== EGLN1 – hypoxia-inducible factor-proline dioxygenase, Sus scrofa [F1RGT2] ==

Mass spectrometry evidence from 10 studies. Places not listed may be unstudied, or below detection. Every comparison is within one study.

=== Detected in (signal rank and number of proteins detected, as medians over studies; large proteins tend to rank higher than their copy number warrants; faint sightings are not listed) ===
- granulosa cells; no. 1400 of 3700 (2 studies, 1300 to 1500)
- longissimus dorsi muscle; no. 1900 of 5100 (1 study)
- pancreatic ductal organoids; no. 3200 of 8300 (1 study)
- skeletal muscle; no. 2000 of 3000 (1 study)
- cerebral cortex; no. 2600 of 4600 (1 study)
- pancreas; no. 3400 of 6500 (2 studies, 3100 to 3800)
- pituitary gland; no. 3700 of 6400 (1 study)
- caudate nucleus; no. 3400 of 5100 (1 study)
- liver; no. 3800 of 5600 (1 study)